Proteome of human EBC-1 lung squamous carcinoma cells (heavy SILAC channel, no T cells) (1 to 413 of 2891)

EBC-1 is a human lung squamous cell carcinoma line known for amplification of the MET receptor gene. The cells were labelled with heavy lysine and arginine and held for four hours in medium-label medium without T cells. They were then lysed and mixed with unlabelled T cell lysate, and the heavy channel was read separately.

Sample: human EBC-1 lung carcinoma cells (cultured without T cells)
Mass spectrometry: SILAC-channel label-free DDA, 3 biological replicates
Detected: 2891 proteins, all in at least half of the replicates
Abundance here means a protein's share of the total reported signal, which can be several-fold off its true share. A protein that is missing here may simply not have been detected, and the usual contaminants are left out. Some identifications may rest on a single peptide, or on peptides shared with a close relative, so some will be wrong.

PDIA3 (Protein disulfide-isomerase A3) [P30101]: 3.2%; ACTG1 (Actin, cytoplasmic 2) [P63261]: 3.2%; KRT18 (Keratin, type I cytoskeletal 18) [P05783]: 2.3%; HSPA5 (Endoplasmic reticulum chaperone BiP) [P11021]: 1.8%; HSPD1 (60 kDa heat shock protein, mitochondrial) [P10809]: 1.6%; AHNAK (Neuroblast differentiation-associated protein AHNAK) [Q09666]: 1.5%; P4HB (Protein disulfide-isomerase) [P07237]: 1.5%; ENO1 (Alpha-enolase) [P06733]: 1.5%; HSP90B1 (Endoplasmin) [P14625]: 1.4%; LMNA (Prelamin-A/C) [P02545]: 1.4%; TPI1 (Triosephosphate isomerase) [P60174]: 1.3%; PLEC (Plectin) [Q15149]: 1.3%; NPM1 (Nucleophosmin) [P06748]: 1.1%; HSPA8 (Heat shock cognate 71 kDa protein) [P11142]: 1.1%; PPIA (Peptidyl-prolyl cis-trans isomerase A) [P62937]: 1%; FLNA (Filamin-A) [P21333]: 0.93%; CALR (Calreticulin) [P27797]: 0.89%; GAPDH (Glyceraldehyde-3-phosphate dehydrogenase) [P04406]: 0.87%; HNRNPA2B1 (Heterogeneous nuclear ribonucleoproteins A2/B1) [P22626]: 0.87%; ACTN4 (Alpha-actinin-4) [O43707]: 0.87%; YWHAZ (14-3-3 protein zeta/delta) [P63104]: 0.78%; HNRNPK (Heterogeneous nuclear ribonucleoprotein K) [P61978]: 0.77%; TUBB4B (Tubulin beta-4B chain) [P68371]: 0.77%.
ANXA2/ANXA2P2 (Annexin A2) [P07355]: 0.75%; NCL (Nucleolin) [P19338]: 0.63%; HSP90AB1 (Heat shock protein HSP 90-beta) [P08238]: 0.62%; CFL1 (Cofilin-1) [P23528]: 0.6%; VIM (Vimentin) [P08670]: 0.59%; ANXA1 (Annexin A1) [P04083]: 0.58%; ALDOA (Fructose-bisphosphate aldolase A) [P04075]: 0.56%; HSPA9 (Stress-70 protein, mitochondrial) [P38646]: 0.56%; HNRNPF (Heterogeneous nuclear ribonucleoprotein F) [P52597]: 0.53%; CTSD (Cathepsin D) [P07339]: 0.5%; FLNB (Filamin-B) [O75369]: 0.49%; CANX (Calnexin) [P27824]: 0.43%; KHSRP (Far upstream element-binding protein 2) [Q92945]: 0.42%; HSPA1B/HSPA1A (Heat shock 70 kDa protein 1B) [P0DMV9]: 0.42%; HNRNPD (Heterogeneous nuclear ribonucleoprotein D0) [Q14103]: 0.4%; SPTAN1 (Spectrin alpha chain, non-erythrocytic 1) [Q13813]: 0.4%; H2BC14/H2BC15/H2BC9/… (Histone H2B type 1-M) [Q99879]: 0.38%; YWHAE (14-3-3 protein epsilon) [P62258]: 0.37%; PDIA6 (Protein disulfide-isomerase A6) [Q15084]: 0.37%; PRKCSH (Glucosidase 2 subunit beta) [P14314]: 0.36%; PKM (Pyruvate kinase PKM) [P14618]: 0.35%; LGALS1 (Galectin-1) [P09382]: 0.35%; ATP5F1B (ATP synthase F(1) complex subunit beta, mitochondrial) [P06576]: 0.33%.
EEF1D (Elongation factor 1-delta) [P29692]: 0.33%; HNRNPH1 (Heterogeneous nuclear ribonucleoprotein H) [P31943]: 0.33%; VCP (Transitional endoplasmic reticulum ATPase) [P55072]: 0.33%; HSPE1 (10 kDa heat shock protein, mitochondrial) [P61604]: 0.32%; STIP1 (Stress-induced-phosphoprotein 1) [P31948]: 0.32%; TMSB4X (Thymosin beta-4) [P62328]: 0.32%; PGK1 (Phosphoglycerate kinase 1) [P00558]: 0.32%; ANXA5 (Annexin A5) [P08758]: 0.32%; YWHAB (14-3-3 protein beta/alpha) [P31946]: 0.31%; NAMPT (Nicotinamide phosphoribosyltransferase) [P43490]: 0.31%; RPLP2 (Large ribosomal subunit protein P2) [P05387]: 0.31%; LCP1 (Plastin-2) [P13796]: 0.3%; KPNB1 (Importin subunit beta-1) [Q14974]: 0.3%; EEF1A1/EEF1A1P5 (Elongation factor 1-alpha 1) [P68104]: 0.29%; S100A10 (Protein S100-A10) [P60903]: 0.29%; PPL (Periplakin) [O60437]: 0.29%; TXNDC5 (Thioredoxin domain-containing protein 5) [Q8NBS9]: 0.29%; RPS12 (Small ribosomal subunit protein eS12) [P25398]: 0.29%; SET (Protein SET) [Q01105]: 0.28%; PDIA4 (Protein disulfide-isomerase A4) [P13667]: 0.28%; HSP90AA1 (Heat shock protein HSP 90-alpha) [P07900]: 0.28%; EIF5A/EIF5AL1 (Eukaryotic translation initiation factor 5A-1) [P63241]: 0.26%; ACTC1/ACTA1 (Actin, alpha cardiac muscle 1) [P68032]: 0.26%.
PHB1 (Prohibitin 1) [P35232]: 0.26%; ERP29 (Endoplasmic reticulum resident protein 29) [P30040]: 0.25%; PARK7 (Parkinson disease protein 7) [Q99497]: 0.25%; MYH9 (Myosin-9) [P35579]: 0.24%; PCNA (Proliferating cell nuclear antigen) [P12004]: 0.24%; HMGB1/HMGB1P1 (High mobility group protein B1) [P09429]: 0.24%; TAGLN2 (Transgelin-2) [P37802]: 0.23%; TUBA1B (Tubulin alpha-1B chain) [P68363]: 0.23%; AK2 (Adenylate kinase 2, mitochondrial) [P54819]: 0.23%; SFN (14-3-3 protein sigma) [P31947]: 0.23%; TPR (Nucleoprotein TPR) [P12270]: 0.23%; KTN1 (Kinectin) [Q86UP2]: 0.22%; LDHA (L-lactate dehydrogenase A chain) [P00338]: 0.22%; CTNNA1 (Catenin alpha-1) [P35221]: 0.22%; LMNB1 (Lamin-B1) [P20700]: 0.21%; TXN (Thioredoxin) [P10599]: 0.21%; AGR2 (Anterior gradient protein 2 homolog) [O95994]: 0.21%; VCL (Vinculin) [P18206]: 0.21%; HYOU1 (Hypoxia up-regulated protein 1) [Q9Y4L1]: 0.21%; ANP32A (Acidic leucine-rich nuclear phosphoprotein 32 family member A) [P39687]: 0.21%; CALU (Calumenin) [O43852]: 0.2%; PPM1G (Protein phosphatase 1G) [O15355]: 0.2%; LRRC59 (Leucine-rich repeat-containing protein 59) [Q96AG4]: 0.19%.
RPLP1 (Large ribosomal subunit protein P1) [P05386]: 0.19%; S100A6 (Protein S100-A6) [P06703]: 0.19%; PRDX5 (Peroxiredoxin-5, mitochondrial) [P30044]: 0.19%; CLIC1 (Chloride intracellular channel protein 1) [O00299]: 0.18%; CKAP4 (Cytoskeleton-associated protein 4) [Q07065]: 0.18%; BANF1 (Barrier-to-autointegration factor) [O75531]: 0.18%; TKT (Transketolase) [P29401]: 0.18%; PEBP1 (Phosphatidylethanolamine-binding protein 1) [P30086]: 0.18%; PPA1 (Inorganic pyrophosphatase) [Q15181]: 0.18%; MYH16 (Putative uncharacterized protein MYH16) [Q9H6N6]: 0.18%; TMPO (Lamina-associated polypeptide 2, isoform alpha) [P42166]: 0.18%; PRDX1 (Peroxiredoxin-1) [Q06830]: 0.18%; ANXA3 (Annexin A3) [P12429]: 0.18%; LMNB2 (Lamin-B2) [Q03252]: 0.17%; CYB5B (Cytochrome b5 type B) [O43169]: 0.17%; PFN1 (Profilin-1) [P07737]: 0.17%; RBBP4 (Histone-binding protein RBBP4) [Q09028]: 0.17%; HNRNPA3 (Heterogeneous nuclear ribonucleoprotein A3) [P51991]: 0.16%; EEF1B2 (Elongation factor 1-beta) [P24534]: 0.16%; CTNND1 (Catenin delta-1) [O60716]: 0.16%; HNRNPDL (Heterogeneous nuclear ribonucleoprotein D-like) [O14979]: 0.16%; NPC2 (NPC intracellular cholesterol transporter 2) [P61916]: 0.16%; PSAP (Prosaposin) [P07602]: 0.16%.
PPIB (Peptidyl-prolyl cis-trans isomerase B) [P23284]: 0.16%; PTGES3 (Prostaglandin E synthase 3) [Q15185]: 0.16%; PLIN3 (Perilipin-3) [O60664]: 0.16%; FUS (RNA-binding protein FUS) [P35637]: 0.15%; SRSF3 (Serine/arginine-rich splicing factor 3) [P84103]: 0.15%; H4C1 (Histone H4) [P62805]: 0.15%; C1QBP (Complement component 1 Q subcomponent-binding protein, mitochondrial) [Q07021]: 0.15%; ITGB1 (Integrin beta-1) [P05556]: 0.15%; TOMM70 (Mitochondrial import receptor subunit TOM70) [O94826]: 0.15%; PCBP1 (Poly(rC)-binding protein 1) [Q15365]: 0.15%; RRBP1 (Ribosome-binding protein 1) [Q9P2E9]: 0.15%; ACTB (Actin, cytoplasmic 1) [P60709]: 0.14%; P4HA1 (Prolyl 4-hydroxylase subunit alpha-1) [P13674]: 0.14%; SRSF1 (Serine/arginine-rich splicing factor 1) [Q07955]: 0.14%; CALB2 (Calretinin) [P22676]: 0.14%; EIF4H (Eukaryotic translation initiation factor 4H) [Q15056]: 0.14%; RPS21 (Small ribosomal subunit protein eS21) [P63220]: 0.14%; TUBB (Tubulin beta chain) [P07437]: 0.14%; RCN1 (Reticulocalbin-1) [Q15293]: 0.13%; HSPA6 (Heat shock 70 kDa protein 6) [P17066]: 0.13%; ATP5F1A (ATP synthase F(1) complex subunit alpha, mitochondrial) [P25705]: 0.13%; TPD52L2 (Tumor protein D54) [O43399]: 0.13%; G3BP1 (Ras GTPase-activating protein-binding protein 1) [Q13283]: 0.13%.
PRDX4 (Peroxiredoxin-4) [Q13162]: 0.13%; RPSA (Small ribosomal subunit protein uS2) [P08865]: 0.13%; VAPA (Vesicle-associated membrane protein-associated protein A) [Q9P0L0]: 0.13%; YWHAQ (14-3-3 protein theta) [P27348]: 0.13%; PTMA (Prothymosin alpha) [P06454]: 0.13%; RAB11B (Ras-related protein Rab-11B) [Q15907]: 0.13%; S100A11 (Protein S100-A11) [P31949]: 0.13%; PRDX3 (Thioredoxin-dependent peroxide reductase, mitochondrial) [P30048]: 0.12%; ATP2A2 (Sarcoplasmic/endoplasmic reticulum calcium ATPase 2) [P16615]: 0.12%; HMGB2 (High mobility group protein B2) [P26583]: 0.12%; ERP44 (Endoplasmic reticulum resident protein 44) [Q9BS26]: 0.12%; YBX1 (Y-box-binding protein 1) [P67809]: 0.12%; SOD1 (Superoxide dismutase [Cu-Zn]) [P00441]: 0.12%; MDH2 (Malate dehydrogenase, mitochondrial) [P40926]: 0.12%; MYL6 (Myosin light polypeptide 6) [P60660]: 0.12%; TPT1 (Translationally-controlled tumor protein) [P13693]: 0.12%; SSB (Lupus La protein) [P05455]: 0.12%; CAPNS1 (Calpain small subunit 1) [P04632]: 0.12%; RBM3 (RNA-binding protein 3) [P98179]: 0.12%; LDHB (L-lactate dehydrogenase B chain) [P07195]: 0.11%; HNRNPH3 (Heterogeneous nuclear ribonucleoprotein H3) [P31942]: 0.11%; RMND1 (Required for meiotic nuclear division protein 1 homolog) [Q9NWS8]: 0.11%; NUMA1 (Nuclear mitotic apparatus protein 1) [Q14980]: 0.11%.
SRSF9 (Serine/arginine-rich splicing factor 9) [Q13242]: 0.11%; SH3KBP1 (SH3 domain-containing kinase-binding protein 1) [Q96B97]: 0.11%; HMOX2 (Heme oxygenase 2) [P30519]: 0.11%; ERH (Enhancer of rudimentary homolog) [P84090]: 0.11%; PRDX6 (Peroxiredoxin-6) [P30041]: 0.11%; MIF (Macrophage migration inhibitory factor) [P14174]: 0.11%; PPP2R1A (Serine/threonine-protein phosphatase 2A 65 kDa regulatory subunit A alpha isoform) [P30153]: 0.11%; SRI (Sorcin) [P30626]: 0.11%; GOLGB1 (Golgin subfamily B member 1) [Q14789]: 0.11%; TUBB8/TUBB8B (Tubulin beta-8 chain) [Q3ZCM7]: 0.11%; CD59 (CD59 glycoprotein) [P13987]: 0.11%; TCP1 (T-complex protein 1 subunit alpha) [P17987]: 0.1%; ACTN1 (Alpha-actinin-1) [P12814]: 0.1%; ETFA (Electron transfer flavoprotein subunit alpha, mitochondrial) [P13804]: 0.1%; PLS3 (Plastin-3) [P13797]: 0.1%; NME2 (Nucleoside diphosphate kinase B) [P22392]: 0.1%; CSE1L (Exportin-2) [P55060]: 0.1%; NASP (Nuclear autoantigenic sperm protein) [P49321]: 0.1%; HNRNPAB (Heterogeneous nuclear ribonucleoprotein A/B) [Q99729]: 0.1%; CYB5A (Cytochrome b5) [P00167]: 0.1%; EMD (Emerin) [P50402]: 0.1%; NUCB1 (Nucleobindin-1) [Q02818]: 0.1%; LRPPRC (Leucine-rich PPR motif-containing protein, mitochondrial) [P42704]: 0.1%.
TMSB10 (Thymosin beta-10) [P63313]: 0.099%; SSBP1 (Single-stranded DNA-binding protein, mitochondrial) [Q04837]: 0.096%; RPS19 (Small ribosomal subunit protein eS19) [P39019]: 0.095%; TPM4 (Tropomyosin alpha-4 chain) [P67936]: 0.095%; NAP1L1 (Nucleosome assembly protein 1-like 1) [P55209]: 0.094%; PSMA5 (Proteasome subunit alpha type-5) [P28066]: 0.093%; ATP5PD (ATP synthase peripheral stalk subunit d, mitochondrial) [O75947]: 0.093%; HINT1 (Adenosine 5'-monophosphoramidase HINT1) [P49773]: 0.093%; CTTN (Src substrate cortactin) [Q14247]: 0.093%; FUBP3 (Far upstream element-binding protein 3) [Q96I24]: 0.092%; RHOA (Transforming protein RhoA) [P61586]: 0.091%; LASP1 (LIM and SH3 domain protein 1) [Q14847]: 0.09%; COX5A (Cytochrome c oxidase subunit 5A, mitochondrial) [P20674]: 0.089%; GANAB (Neutral alpha-glucosidase AB) [Q14697]: 0.088%; CTSB (Cathepsin B) [P07858]: 0.087%; CLTC (Clathrin heavy chain 1) [Q00610]: 0.087%; SF3B2 (Splicing factor 3B subunit 2) [Q13435]: 0.086%; RANGAP1 (Ran GTPase-activating protein 1) [P46060]: 0.086%; EEF2 (Elongation factor 2) [P13639]: 0.086%; HNRNPM (Heterogeneous nuclear ribonucleoprotein M) [P52272]: 0.086%; TFAM (Transcription factor A, mitochondrial) [Q00059]: 0.086%; MYL12A/MYL12B (Myosin regulatory light chain 12A) [P19105]: 0.086%; FAM3C (Protein FAM3C) [Q92520]: 0.085%.
CBX3 (Chromobox protein homolog 3) [Q13185]: 0.085%; COTL1 (Coactosin-like protein) [Q14019]: 0.085%; ATP1A1 (Sodium/potassium-transporting ATPase subunit alpha-1) [P05023]: 0.085%; CDH1 (Cadherin-1) [P12830]: 0.084%; U2AF1 (Splicing factor U2AF 35 kDa subunit) [Q01081]: 0.084%; TIMM9 (Mitochondrial import inner membrane translocase subunit Tim9) [Q9Y5J7]: 0.084%; SRSF2 (Serine/arginine-rich splicing factor 2) [Q01130]: 0.083%; CYC1 (Cytochrome c1, heme protein, mitochondrial) [P08574]: 0.083%; ASPH (Aspartyl/asparaginyl beta-hydroxylase) [Q12797]: 0.083%; EIF4A1 (Eukaryotic initiation factor 4A-I) [P60842]: 0.082%; VAPB (Vesicle-associated membrane protein-associated protein B/C) [O95292]: 0.081%; PAFAH1B3 (Platelet-activating factor acetylhydrolase IB subunit alpha1) [Q15102]: 0.081%; DDX39B (Spliceosome RNA helicase DDX39B) [Q13838]: 0.081%; SRSF7 (Serine/arginine-rich splicing factor 7) [Q16629]: 0.081%; SERPINB5 (Serpin B5) [P36952]: 0.08%; CD44 (CD44 antigen) [P16070]: 0.079%; PCBP2 (Poly(rC)-binding protein 2) [Q15366]: 0.079%; GOLGA2 (Golgin subfamily A member 2) [Q08379]: 0.078%; SYNCRIP (Heterogeneous nuclear ribonucleoprotein Q) [O60506]: 0.078%; LMAN1 (Protein ERGIC-53) [P49257]: 0.078%; CHP1 (Calcineurin B homologous protein 1) [Q99653]: 0.078%; HIBADH (3-hydroxyisobutyrate dehydrogenase, mitochondrial) [P31937]: 0.078%; SRSF6 (Serine/arginine-rich splicing factor 6) [Q13247]: 0.077%.
GRPEL1 (GrpE protein homolog 1, mitochondrial) [Q9HAV7]: 0.077%; RNH1 (Ribonuclease inhibitor) [P13489]: 0.077%; MMAB (Corrinoid adenosyltransferase MMAB) [Q96EY8]: 0.077%; SLIRP (SRA stem-loop-interacting RNA-binding protein, mitochondrial) [Q9GZT3]: 0.076%; CALM3/CALM2/CALM1 (Calmodulin-3) [P0DP25]: 0.076%; CAST (Calpastatin) [P20810]: 0.076%; RPS28 (Small ribosomal subunit protein eS28) [P62857]: 0.076%; DBI (Acyl-CoA-binding protein) [P07108]: 0.075%; PDAP1 (28 kDa heat- and acid-stable phosphoprotein) [Q13442]: 0.075%; CIRBP (Cold-inducible RNA-binding protein) [Q14011]: 0.075%; ERO1A (ERO1-like protein alpha) [Q96HE7]: 0.075%; IDH3A (Isocitrate dehydrogenase [NAD] subunit alpha, mitochondrial) [P50213]: 0.074%; IPO5 (Importin-5) [O00410]: 0.074%; BSG (Basigin) [P35613]: 0.074%; HNRNPH2 (Heterogeneous nuclear ribonucleoprotein H2) [P55795]: 0.074%; H2AC21 (Histone H2A type 2-B) [Q8IUE6]: 0.074%; LGALS3 (Galectin-3) [P17931]: 0.074%; MANF (Mesencephalic astrocyte-derived neurotrophic factor) [P55145]: 0.073%; ACIN1 (Apoptotic chromatin condensation inducer in the nucleus) [Q9UKV3]: 0.073%; TAF15 (TATA-binding protein-associated factor 2N) [Q92804]: 0.073%; GOT2 (Aspartate aminotransferase, mitochondrial) [P00505]: 0.073%; PRDX2 (Peroxiredoxin-2) [P32119]: 0.073%; FKBP1A (Peptidyl-prolyl cis-trans isomerase FKBP1A) [P62942]: 0.072%.
SF1 (Splicing factor 1) [Q15637]: 0.072%; PTBP1 (Polypyrimidine tract-binding protein 1) [P26599]: 0.071%; CAPRIN1 (Caprin-1) [Q14444]: 0.071%; UQCRH (Cytochrome b-c1 complex subunit 6, mitochondrial) [P07919]: 0.071%; SARNP (SAP domain-containing ribonucleoprotein) [P82979]: 0.07%; PSMC3 (26S proteasome regulatory subunit 6A) [P17980]: 0.07%; EEA1 (Early endosome antigen 1) [Q15075]: 0.07%; MSN (Moesin) [P26038]: 0.07%; SRRT (Serrate RNA effector molecule homolog) [Q9BXP5]: 0.07%; PSMC4 (26S proteasome regulatory subunit 6B) [P43686]: 0.069%; TMED9 (Transmembrane emp24 domain-containing protein 9) [Q9BVK6]: 0.068%; MYL6B (Myosin light chain 6B) [P14649]: 0.068%; EIF3J (Eukaryotic translation initiation factor 3 subunit J) [O75822]: 0.068%; TPM3 (Tropomyosin alpha-3 chain) [P06753]: 0.068%; UBE2N (Ubiquitin-conjugating enzyme E2 N) [P61088]: 0.067%; RBBP7 (Histone-binding protein RBBP7) [Q16576]: 0.067%; HMGB3 (High mobility group protein B3) [O15347]: 0.067%; SUB1 (Activated RNA polymerase II transcriptional coactivator p15) [P53999]: 0.066%; FUBP1 (Far upstream element-binding protein 1) [Q96AE4]: 0.066%; HNRNPL (Heterogeneous nuclear ribonucleoprotein L) [P14866]: 0.066%; PSMC6 (26S proteasome regulatory subunit 10B) [P62333]: 0.066%; RBM8A (RNA-binding protein 8A) [Q9Y5S9]: 0.066%; LGALS3BP (Galectin-3-binding protein) [Q08380]: 0.065%.
PSME1 (Proteasome activator complex subunit 1) [Q06323]: 0.065%; TPM1 (Tropomyosin alpha-1 chain) [P09493]: 0.064%; ITGA2 (Integrin alpha-2) [P17301]: 0.064%; DLD (Dihydrolipoyl dehydrogenase, mitochondrial) [P09622]: 0.064%; ARHGDIB (Rho GDP-dissociation inhibitor 2) [P52566]: 0.064%; PSPC1 (Paraspeckle component 1) [Q8WXF1]: 0.064%; YWHAG (14-3-3 protein gamma) [P61981]: 0.063%; XRCC5 (X-ray repair cross-complementing protein 5) [P13010]: 0.063%; TNKS1BP1 (182 kDa tankyrase-1-binding protein) [Q9C0C2]: 0.063%; IMMT (MICOS complex subunit MIC60) [Q16891]: 0.063%; VDAC1 (Non-selective voltage-gated ion channel VDAC1) [P21796]: 0.063%; TALDO1 (Transaldolase) [P37837]: 0.063%; PSMC1 (26S proteasome regulatory subunit 4) [P62191]: 0.063%; EWSR1 (RNA-binding protein EWS) [Q01844]: 0.062%; ALYREF (THO complex subunit 4) [Q86V81]: 0.062%; TUBB2B (Tubulin beta-2B chain) [Q9BVA1]: 0.062%; DCTN2 (Dynactin subunit 2) [Q13561]: 0.062%; SF3A3 (Splicing factor 3A subunit 3) [Q12874]: 0.062%; GSTO1 (Glutathione S-transferase omega-1) [P78417]: 0.062%; HDGF (Hepatoma-derived growth factor) [P51858]: 0.061%; HLA-A (HLA class I histocompatibility antigen, A alpha chain) [P04439]: 0.061%; CLINT1 (Clathrin interactor 1) [Q14677]: 0.061%; ANP32B (Acidic leucine-rich nuclear phosphoprotein 32 family member B) [Q92688]: 0.061%.
AIMP1 (Aminoacyl tRNA synthase complex-interacting multifunctional protein 1) [Q12904]: 0.061%; HNRNPU (Heterogeneous nuclear ribonucleoprotein U) [Q00839]: 0.06%; GOLGA4 (Golgin subfamily A member 4) [Q13439]: 0.06%; XRCC6 (X-ray repair cross-complementing protein 6) [P12956]: 0.06%; PBRM1 (Protein polybromo-1) [Q86U86]: 0.06%; H1-5 (Histone H1.5) [P16401]: 0.059%; SFPQ (Splicing factor, proline- and glutamine-rich) [P23246]: 0.059%; COMT (Catechol O-methyltransferase) [P21964]: 0.059%; SLC3A2 (Amino acid transporter heavy chain SLC3A2) [P08195]: 0.058%; RTRAF (RNA transcription, translation and transport factor protein) [Q9Y224]: 0.058%; H2BC21/H2BC3/H2BC17/… (Histone H2B type 2-E) [Q16778]: 0.057%; SH3BGRL3 (SH3 domain-binding glutamic acid-rich-like protein 3) [Q9H299]: 0.057%; RANBP1 (Ran-specific GTPase-activating protein) [P43487]: 0.057%; KHDRBS1 (KH domain-containing, RNA-binding, signal transduction-associated protein 1) [Q07666]: 0.056%; CNPY2 (Protein canopy homolog 2) [Q9Y2B0]: 0.055%; NT5E (5'-nucleotidase) [P21589]: 0.055%; EIF1 (Eukaryotic translation initiation factor 1) [P41567]: 0.055%; MRPS15 (Small ribosomal subunit protein uS15m) [P82914]: 0.055%; RPS5 (Small ribosomal subunit protein uS7) [P46782]: 0.054%; TASP1 (Threonine aspartase 1) [Q9H6P5]: 0.054%; UTS2 (Urotensin-2) [O95399]: 0.054%; SLC25A6 (ADP/ATP translocase 3) [P12236]: 0.054%; RAD23B (UV excision repair protein RAD23 homolog B) [P54727]: 0.054%.
PDLIM1 (PDZ and LIM domain protein 1) [O00151]: 0.054%; UBE2L3 (Ubiquitin-conjugating enzyme E2 L3) [P68036]: 0.053%; GOLM2 (Protein GOLM2) [Q6P4E1]: 0.053%; GOLGA3 (Golgin subfamily A member 3) [Q08378]: 0.053%; ATP5F1D (ATP synthase F(1) complex subunit delta, mitochondrial) [P30049]: 0.053%; LUC7L2 (Putative RNA-binding protein Luc7-like 2) [Q9Y383]: 0.052%; CNN2 (Calponin-2) [Q99439]: 0.052%; B2M (Beta-2-microglobulin) [P61769]: 0.052%; LMAN2 (Vesicular integral-membrane protein VIP36) [Q12907]: 0.051%; SNU13 (NHP2-like protein 1) [P55769]: 0.051%; EEF1G (Elongation factor 1-gamma) [P26641]: 0.051%; PGAM1 (Phosphoglycerate mutase 1) [P18669]: 0.051%; ESYT1 (Extended synaptotagmin-1) [Q9BSJ8]: 0.051%; SRRM2 (Serine/arginine repetitive matrix protein 2) [Q9UQ35]: 0.051%; NSFL1C (NSFL1 cofactor p47) [Q9UNZ2]: 0.05%; OTUB1 (Ubiquitin thioesterase OTUB1) [Q96FW1]: 0.05%; SUMO2 (Small ubiquitin-related modifier 2) [P61956]: 0.05%; HPRT1 (Hypoxanthine-guanine phosphoribosyltransferase) [P00492]: 0.049%; ILF3 (Interleukin enhancer-binding factor 3) [Q12906]: 0.049%; PAK2 (Serine/threonine-protein kinase PAK 2) [Q13177]: 0.049%; PSMD4 (26S proteasome non-ATPase regulatory subunit 4) [P55036]: 0.049%; GLO1 (Lactoylglutathione lyase) [Q04760]: 0.049%; VPS4B (Vacuolar protein sorting-associated protein 4B) [O75351]: 0.049%.
CPD (Carboxypeptidase D) [O75976]: 0.048%; BCAP31 (B-cell receptor-associated protein 31) [P51572]: 0.048%; TXNL1 (Thioredoxin-like protein 1) [O43396]: 0.048%; TMOD3 (Tropomodulin-3) [Q9NYL9]: 0.048%; CHCHD3 (MICOS complex subunit MIC19) [Q9NX63]: 0.047%; TRIM28 (Transcription intermediary factor 1-beta) [Q13263]: 0.047%; ENO2 (Gamma-enolase) [P09104]: 0.047%; GRSF1 (G-rich sequence factor 1) [Q12849]: 0.047%; GRN (Progranulin) [P28799]: 0.047%; EIF5 (Eukaryotic translation initiation factor 5) [P55010]: 0.047%; MYOF (Myoferlin) [Q9NZM1]: 0.047%; TACSTD2 (Tumor-associated calcium signal transducer 2) [P09758]: 0.047%; VDAC2 (Non-selective voltage-gated ion channel VDAC2) [P45880]: 0.047%; NIBAN2 (Protein Niban 2) [Q96TA1]: 0.047%; LEMD2 (LEM domain-containing protein 2) [Q8NC56]: 0.046%; DEK (Protein DEK) [P35659]: 0.046%; RAN (GTP-binding nuclear protein Ran) [P62826]: 0.046%; TUFM (Elongation factor Tu, mitochondrial) [P49411]: 0.046%; UBQLN1 (Ubiquilin-1) [Q9UMX0]: 0.045%; MTPN (Myotrophin) [P58546]: 0.045%; ITGB4 (Integrin beta-4) [P16144]: 0.045%; TGM2 (Protein-glutamine gamma-glutamyltransferase 2) [P21980]: 0.045%; TPP1 (Tripeptidyl-peptidase 1) [O14773]: 0.045%.
RPS15 (Small ribosomal subunit protein uS19) [P62841]: 0.045%; NUP62 (Nuclear pore glycoprotein p62) [P37198]: 0.045%; SCP2 (Sterol carrier protein 2) [P22307]: 0.045%; TIMM13 (Mitochondrial import inner membrane translocase subunit Tim13) [Q9Y5L4]: 0.045%; TOR1AIP1 (Torsin-1A-interacting protein 1) [Q5JTV8]: 0.044%; TFRC (Transferrin receptor protein 1) [P02786]: 0.044%; NUP153 (Nuclear pore complex protein Nup153) [P49790]: 0.044%; DHX9 (ATP-dependent RNA helicase A) [Q08211]: 0.044%; EIF4B (Eukaryotic translation initiation factor 4B) [P23588]: 0.044%; TXNDC12 (Thioredoxin domain-containing protein 12) [O95881]: 0.044%; RPN1 (Dolichyl-diphosphooligosaccharide--protein glycosyltransferase subunit 1) [P04843]: 0.044%; SOD2 (Superoxide dismutase [Mn], mitochondrial) [P04179]: 0.044%; CAV1 (Caveolin-1) [Q03135]: 0.043%; RPS25 (Small ribosomal subunit protein eS25) [P62851]: 0.043%; CCT2 (T-complex protein 1 subunit beta) [P78371]: 0.043%; RPS20 (Small ribosomal subunit protein uS10) [P60866]: 0.042%; SPTBN1 (Spectrin beta chain, non-erythrocytic 1) [Q01082]: 0.042%; M6PR (Cation-dependent mannose-6-phosphate receptor) [P20645]: 0.042%; GLG1 (Golgi apparatus protein 1) [Q92896]: 0.042%; NOLC1 (Nucleolar and coiled-body phosphoprotein 1) [Q14978]: 0.042%; ATP5PF (ATP synthase peripheral stalk subunit F6, mitochondrial) [P18859]: 0.042%; CTSC (Dipeptidyl peptidase 1) [P53634]: 0.042%; TPD52 (Tumor protein D52) [P55327]: 0.042%.
NUTF2 (Nuclear transport factor 2) [P61970]: 0.042%; H3C1/H3C15/H3-5 (Histone H3.1) [P68431]: 0.042%; TCEA1 (Transcription elongation factor A protein 1) [P23193]: 0.042%; DBN1 (Drebrin) [Q16643]: 0.041%; SND1 (Staphylococcal nuclease domain-containing protein 1) [Q7KZF4]: 0.041%; SRSF10 (Serine/arginine-rich splicing factor 10) [O75494]: 0.041%; NSUN2 (RNA cytosine C(5)-methyltransferase NSUN2) [Q08J23]: 0.041%; MET (Hepatocyte growth factor receptor) [P08581]: 0.041%; CDV3 (Protein CDV3 homolog) [Q9UKY7]: 0.041%; CSTF2 (Cleavage stimulation factor subunit 2) [P33240]: 0.041%; PGRMC1 (Membrane-associated progesterone receptor component 1) [O00264]: 0.041%; BCAS2 (Pre-mRNA-splicing factor SPF27) [O75934]: 0.041%; UCHL3 (Ubiquitin carboxyl-terminal hydrolase isozyme L3) [P15374]: 0.04%; USP5 (Ubiquitin carboxyl-terminal hydrolase 5) [P45974]: 0.04%; HNRNPC (Heterogeneous nuclear ribonucleoproteins C1/C2) [P07910]: 0.04%; THYN1 (Thymocyte nuclear protein 1) [Q9P016]: 0.04%; GPI (Glucose-6-phosphate isomerase) [P06744]: 0.04%; SMS (Spermine synthase) [P52788]: 0.04%; FASN (Fatty acid synthase) [P49327]: 0.04%; RPL12 (Large ribosomal subunit protein uL11) [P30050]: 0.04%; COX5B (Cytochrome c oxidase subunit 5B, mitochondrial) [P10606]: 0.039%; PABPC1 (Polyadenylate-binding protein 1) [P11940]: 0.039%.

Endoplasmic reticulum folding enzymes and chaperones are prominent: protein disulfide-isomerases (PDIA3, P4HB, PDIA6), BiP, endoplasmin and calreticulin. Keratin 18 also ranks near the top.